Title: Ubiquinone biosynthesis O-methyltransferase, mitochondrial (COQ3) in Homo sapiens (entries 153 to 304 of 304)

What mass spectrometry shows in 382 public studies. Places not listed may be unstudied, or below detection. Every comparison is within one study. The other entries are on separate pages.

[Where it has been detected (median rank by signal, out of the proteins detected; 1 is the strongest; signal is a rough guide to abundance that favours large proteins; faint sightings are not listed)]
• double-positive cells [#3800 of 5800 (1 study)]
• medulloblastoma [#4300 of 7200 (1 study)]
• WM239A cells [#4300 of 7100 (1 study)]
• lung tumor [#4100 of 6600 (2 studies, 3800 to 4500)]
• HEK293T cells [#4300 of 7000 (14 studies, middle half 3400 to 4800)]
• THP-1 macrophages (Homo sapiens with Vaccinia virus) [#4300 of 7200 (1 study)]
• peripheral blood leukemia cells [#3900 of 5800 (1 study)]
• NALM-6 cells [#4700 of 8100 (1 study)]
• SH-SY5Y cells [#4800 of 8400 (6 studies, 3800 to 5000)]
• SK-N-BE(2) cells [#4500 of 7600 (1 study)]
• Huh7 cells (Homo sapiens with SARS coronavirus) [#4200 of 6500 (1 study)]
• colon organoids [#4300 of 6800 (1 study)]
• OPM-2 cells [#4700 of 8100 (1 study)]
• HEK293 Flp-In cells [#4800 of 8400 (1 study)]
• colon cancer cells [#4100 of 6100 (1 study)]
• OCI-Ly1 cells [#4700 of 7900 (1 study)]
• RKO cells [#4500 of 7300 (3 studies, 3300 to 4500)]
• CD4+ T cells [#4600 of 7700 (2 studies, 4200 to 5100)]
• LPS141 cells [#4300 of 6600 (1 study)]
• PC-3 cells [#4800 of 8300 (2 studies, 4500 to 5100)]
• brain [#4200 of 6300 (1 study)]
• A549 cells (Homo sapiens with Influenza A virus) [#5000 of 8800 (2 studies, 4000 to 6000)]
• HT-29 cells [#5100 of 9100 (3 studies, 3500 to 6000)]
• liver metastasis [#4500 of 7000 (1 study)]
• monocyte-derived macrophages [#4200 of 6300 (2 studies, 3900 to 4500)]
• U937 cells [#4300 of 6400 (1 study)]
• skin organoid epidermis [#4500 of 7100 (1 study)]
• CD8+ CAR-T cells [#4300 of 6400 (1 study)]
• lymphoma cell lines [#5100 of 9100 (1 study)]
• TEX cells [#4400 of 6800 (1 study)]
• HT-1080 cells [#5000 of 8500 (2 studies, 4900 to 5000)]
• peripheral blood mononuclear cells [#4100 of 5900 (3 studies, 3600 to 4300)]
• NB1 cells [#4900 of 8300 (2 studies, 4200 to 5600)]
• GSC456 glioblastoma stem cells [#4500 of 7000 (1 study)]
• MDA-MB-468 cells [#4900 of 8200 (2 studies, 3600 to 6200)]
• HAP1 cells [#4600 of 7100 (6 studies, 1500 to 5900)]
• U-87 MG cells [#4800 of 7900 (2 studies, 4600 to 5000)]
• HFFF-TERT fibroblasts (Homo sapiens with human cytomegalovirus) [#4600 of 7300 (1 study)]
• A549-hACE2 cells [#4500 of 6700 (1 study)]
• MDA-MB-231 cells [#4800 of 7700 (3 studies, 2100 to 6500)]
• MCF10A cells [#4600 of 7200 (5 studies, 3100 to 5000)]
• T-ALL cells [#4700 of 7500 (1 study)]
• jejunal enteroids [#4500 of 6700 (1 study)]
• AGS cells [#4400 of 6400 (2 studies, 3500 to 5300)]
• A549-hACE2 cells (Homo sapiens with Severe acute respiratory syndrome coronavirus 2) [#4500 of 6700 (1 study)]
• MM.1S cells [#4800 of 7600 (2 studies, 4100 to 5500)]
• GP2d cells [#4300 of 6200 (1 study)]
• Huh7 cells [#4800 of 7600 (5 studies, 4200 to 6800)]
• MCF7 and T47D cells [#4800 of 7400 (1 study)]
• Ramos cells [#4600 of 6800 (1 study)]
• OV81.2 cells [#4700 of 7200 (1 study)]
• H460 cells [#4500 of 6500 (1 study)]
• transplanted colon organoids [#4600 of 6700 (1 study)]
• HFFF-TERT fibroblasts (Homo sapiens with Human betaherpesvirus 5) [#4900 of 7800 (1 study)]
• A2780 cells [#4900 of 7600 (2 studies, 4800 to 5000)]
• microglia [#4800 of 7200 (1 study)]
• Caco-2 cells [#4800 of 7400 (1 study)]
• induced pluripotent stem cells [#5000 of 7900 (5 studies, 3900 to 6200)]
• MV4-11 cells [#4900 of 7400 (3 studies, 1500 to 5100)]
• Caco-2 cells (Homo sapiens with Severe acute respiratory syndrome coronavirus 2) [#4900 of 7400 (1 study)]
• CD34+ hematopoietic stem/progenitor cells [#4800 of 7000 (1 study)]
• THP-1 macrophages [#4800 of 7100 (1 study)]
• HMy2.C1R cells [#5000 of 7700 (1 study)]
• H441 cells [#5100 of 7700 (2 studies, 4900 to 5200)]
• breast [#4900 of 7300 (1 study)]
• GAMG cells [#5000 of 7400 (1 study)]
• embryoid bodies [#5000 of 7200 (1 study)]
• SW480 cells [#5300 of 8200 (2 studies, 5200 to 5500)]
• VCaP cells [#5000 of 7100 (1 study)]
• lung [#5900 of 9800 (2 studies, 5000 to 6700)]
• cultured cancer cells [#5400 of 8300 (1 study)]
• U2OS cells [#5400 of 8000 (5 studies, 3200 to 5600)]
• iPSC-derived neural cells [#5600 of 8300 (1 study)]
• DLD-1 cells [#6100 of 9300 (2 studies, 5700 to 6500)]
• ovarian tumor [#6100 of 8900 (1 study)]
• head and neck squamous cell carcinoma tumor [#6200 of 9200 (1 study)]

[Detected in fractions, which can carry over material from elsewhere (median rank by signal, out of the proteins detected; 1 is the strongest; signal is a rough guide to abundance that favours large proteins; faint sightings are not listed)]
• P493-6 cells, membranes [#610 of 2700 (1 study)]
• HEK293T cells, mitochondria [#780 of 2800 (1 study)]
• HEK293 cells, mitochondria [#1300 of 4900 (2 studies, 780 to 1800)]

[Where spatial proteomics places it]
• mitochondrion [U2OS cells, Flp-In 293 cells, MRC-5 cells, liver, HEK293 cells, THP-1 cells, iNeurons, A549 cells]

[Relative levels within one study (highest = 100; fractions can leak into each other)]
• prostate cancer cell lines 100, bone cancer cell lines 81, endometrium cancer cell lines 78, esophagus cancer cell lines 74, down to kidney cancer cell lines 33
• SK-BR-3 cells 100, LCC2 cells 96, MCF7 cells 84, HCC1569 cells 79, down to BT-549 cells 54
• T47D cells 100, HCC1419 cells 90, CAL-51 cells 85, MCF7 cells 73, down to HCC38 cells 52
• HCC2157 cells 100, SUM185PE cells 82, HCC1599 cells 74, MDA-MB-453 cells 73, down to HCC1937 cells 56
• CCRF-SB cells 100, DND-41 cells 96, CCRF-HSB-2 cells 90, COG-LL-394h cells 90, down to LC4-1 cells 34
• fractions of MDA-MB-231 cells: motile vesicles 100, blebbisomes 42, large extracellular vesicles 33, small extracellular vesicles 2

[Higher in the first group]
• RTCB knockout vs non-targeting control, both pre-treated with interferon alpha, in human A549 lung adenocarcinoma cells pre-treated with interferon alpha: quantified only in RTCB KO (n=4)
• SARS-CoV-2 infection vs mock, in primary human brain astrocytes cultured from healthy cortical tissue: 1.4-fold (n=3)
• HIV-1 and SARS-CoV-2 co-infection vs mock, in primary human brain astrocytes cultured from healthy cortical tissue: 1.6-fold (n=3)
• EBV infection (4 days) vs uninfected, in primary B cells isolated from human peripheral blood and cultured: 1.5-fold (n=3)
• EBV infection (7 days) vs uninfected, in primary B cells isolated from human peripheral blood and cultured: 1.8-fold (n=3)
• EBV infection (14 days) vs uninfected, in primary B cells isolated from human peripheral blood and cultured: 1.9-fold (n=3)
• EBV infection (28 days) vs uninfected, in primary B cells isolated from human peripheral blood and cultured: 1.8-fold (n=3)
• rosiglitazone vs solvent control, in adipocytes differentiated in culture from stromal vascular fraction cells of human subcutaneous adipose tissue: quantified only in rosiglitazone (n=7)
• STIL vs FOXJ1-negative epithelium, in laser-microdissected epithelial cells from human fallopian tube lesions and high-grade serous carcinoma: 1.6-fold (n=8)
• TGFB1 (10 ng/mL, 48 h) vs untreated, in human HCCLM3 hepatocellular carcinoma cells: 1.5-fold (n=3)
• BRG1 knockout after 8 months vs early time point, in human HCT116 colorectal cancer cells: 1.3-fold (n=2)
• venetoclax-azacitidine resistant subline vs parental, in human HL-60 acute myeloid leukemia cells: 1.5-fold (n=4)
• narciclasine (24 h) vs DMSO, in human HMC3 microglial cells: 1.5-fold (n=3)
• Torin2 (24 h) vs DMSO, in human HMC3 microglial cells: 2.1-fold (n=3)
• PHD2 and GSTP1 double knockout vs control, in human HT29 colorectal cancer cells: 1.5-fold (n=3)
• day 14 of neuronal induction vs undifferentiated iPSCs, in human iPSC-derived cells carrying doxycycline-inducible NGN2, cultured feeder-free: 1.6-fold (n=3)
• day 60 vs day 5 of maturation, wild type, in human iPSC-derived cardiomyocytes: 11-fold (n=3)
• day 60 vs day 5 of maturation, cTnC D65A mutant, in human iPSC-derived cardiomyocytes: 7.9-fold (n=3)
• imatinib-resistant ImR vs parental K562, both drug-free, in human K562 chronic myeloid leukemia cells and their imatinib-resistant derivative ImR: 1.6-fold (n=4)
• hepatocellular carcinoma vs intrahepatic cholangiocarcinoma on normal liver, in fresh-frozen tumour tissue from patients with liver or bile duct cancers: 2.4-fold (n=6)
• apalutamide-resistant vs parental, in human LNCaP prostate cancer cells grown as 3D organoids in matrix: quantified only in Apalutamide-resistant 3D (n=4)
• tamoxifen-resistant (TAMR) vs parental, both serum-starved and unstimulated, in human MCF7 breast cancer cells: 1.7-fold (n=3)
• E14 (1 µM, 18 h) vs DMSO, in human MM.1S multiple myeloma cells: 1.9-fold (n=4)
• ALKAL2 with lorlatinib vs ALKAL2 alone, 24 h, in human NB1 neuroblastoma cells: 1.5-fold (n=2)
• DOT1L inhibitor plus EZH2 inhibitor vs DMSO, in human OCI-Ly18 diffuse large B cell lymphoma cells: 1.7-fold (n=4)
• day 59 duct-like organoids vs day 13 pancreatic progenitors, in pancreatic cells differentiated in vitro from human embryonic stem cell line HUES8: 1.9-fold (n=3)
• day 8 vs day 0 of neuronal induction, 3D culture, in human ReNcell neural stem cells differentiated into neurons: 1.5-fold (n=2)
• day 18 vs day 0 of neuronal induction, 3D culture, in human ReNcell neural stem cells differentiated into neurons: 1.5-fold (n=2)
• MVA infection (12 h) vs mock-infected (12 h), in PMA-differentiated human THP-1 macrophages: 1.6-fold (n=2)
• MVA infection with cytosine arabinoside (12 h) vs mock-infected (12 h), in PMA-differentiated human THP-1 macrophages: 1.7-fold (n=2)
• cMyc transformation vs hTERT/SV40 immortalized cells, in human TIG-3 diploid fibroblast lines: 9.3-fold (n=4)
• TBXT-inhibiting DARPin D4 vs control DARPin E3_5, both with IGFBP3 knockout, in human UM-Chor1 chordoma cells expressing Cas9: 2.5-fold (n=3)

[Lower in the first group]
• PeS-9 (4 µM, 48 h) vs DMSO vehicle, in human 22Rv1 prostate cancer cells: 2-fold (n=3)
• LPS (24 h) vs untreated, in differentiated polarized monolayers of human ARPE-19 cells: 1.5-fold (n=3)
• interferon gamma vs untreated, in cultured human brain endothelial cells: 1.9-fold (n=3)
• triple-negative breast tumor vs matched adjacent non-tumor tissue, in surgically resected breast tissue from patients with triple-negative breast cancer: 2.6-fold (n=9)
• colorectal cancer tumor vs adjacent normal tissue, in colon tissue from colorectal cancer patients: 1.9-fold (n=45)
• Barth syndrome vs non-failing donors, in left ventricular heart tissue of humans: 2.1-fold (n=13)
• COX6B1 knockout vs wild type, in human HEK293 cells: 2.3-fold (n=3)
• ATP5F1B knockout vs wild type, in human HEK293 cells: 2.3-fold (n=3)
• chronic heat stress 39 °C for 4 days vs 37 °C, wild type, in human HEK293T cells: 1.7-fold (n=3)
• chronic heat stress 39 °C for 4 days vs 37 °C, Hsp90α knockout, in human HEK293T cells: 1.8-fold (n=3)
• 14 days on 3D PDMS scaffolds vs day 0, in CD34-positive hematopoietic stem cells from mobilized peripheral blood of healthy donors, expanded in vitro: 1.6-fold (n=4)
• elesclomol with CuCl2 vs vehicle (DMSO), in human HT-1080 fibrosarcoma cells: 1.3-fold (n=3)
• day 2 vs day 0 of neuronal differentiation, in H9 human embryonic stem cells differentiating into induced neurons by NGN2 induction: 1.3-fold (n=2)
• day 4 vs day 0 of neuronal differentiation, in H9 human embryonic stem cells differentiating into induced neurons by NGN2 induction: 1.4-fold (n=2)
• day 6 vs day 0 of neuronal differentiation, in H9 human embryonic stem cells differentiating into induced neurons by NGN2 induction: 1.4-fold (n=2)
• day 3 of neuronal differentiation vs undifferentiated iPSCs, in human KOLF2.1J iPSCs differentiated into neurons in culture: 1.6-fold (n=5)
• day 4 of differentiation vs day 0 iPSCs, in human Ff-I01 iPSCs differentiated into hepatocyte-like cells in 2D culture: 1.8-fold (n=2)
• hepatocellular carcinoma tumor vs adjacent non-tumor tissue, in liver tissue from patients with hepatocellular carcinoma: 2-fold (n=124)
• hepatocellular carcinoma tumor vs matched adjacent non-tumor tissue, in liver tissue of hepatocellular carcinoma patients: 1.8-fold (n=8)
• lymphocyte-rich hepatocellular carcinoma vs adjacent normal tissue, in formalin-fixed paraffin-embedded liver tissue from patients with hepatocellular carcinoma: 2.4-fold (n=13)
• LNCaP prostate cancer cells vs benign RWPE-1 cells, both in MEM, in human LNCaP prostate cancer cells vs human RWPE-1 benign prostate epithelial cells: 3.7-fold (n=3)
• TGF-β1 (10 days) vs untreated, in human MCF10A cells: 1.6-fold (n=2)
• JWJ-01-306 (3 days) vs DMSO, in human pancreatic ductal adenocarcinoma cells: 1.7-fold (n=3)
• sotorasib plus JWJ-01-306 vs sotorasib alone (3 days), in human pancreatic ductal adenocarcinoma cells: 1.9-fold (n=3)
• JWJ-01-306 (5 days) vs DMSO, in human pancreatic ductal adenocarcinoma cells: 1.8-fold (n=3)
• sotorasib plus JWJ-01-306 vs sotorasib alone (5 days), in human pancreatic ductal adenocarcinoma cells: 2.3-fold (n=3)
• PC3 prostate cancer cells vs benign RWPE-1 cells, both in MEM, in human PC3 prostate cancer cells vs human RWPE-1 benign prostate epithelial cells: 3.4-fold (n=3)

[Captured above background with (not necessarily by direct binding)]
• MTS-APEX2 labelling pull-down vs negative control, in streptavidin pull-downs of biotin-labelled proteins from human HEK293 cells expressing mitochondrial matrix-targeted APEX2: quantified only in MTS-APEX2 (n=3)

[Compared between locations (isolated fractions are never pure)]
• membrane/organelle fraction vs cytosol, resting cells, in Homo sapiens CD4+ T cells: 8.7-fold higher (n=3)
• hepatic stellate cells vs hepatocytes, in Homo sapiens: quantified only in Hepatocytes (n=3)
• hiPS cells vs HEK293 cells, both carrying inducible KRAB-dCas9, in Homo sapiens: 2.4-fold lower (n=3)
• liver sinusoidal endothelial cells vs hepatocytes, in Homo sapiens: quantified only in Hepatocytes (n=3)
• MoVes vs small EVs, in extracellular vesicles from human MDA-MB-231 breast cancer cells: 47-fold higher (n=3)
• ductal organoids vs exocrine tissue, in Homo sapiens: 2.6-fold lower (n=2)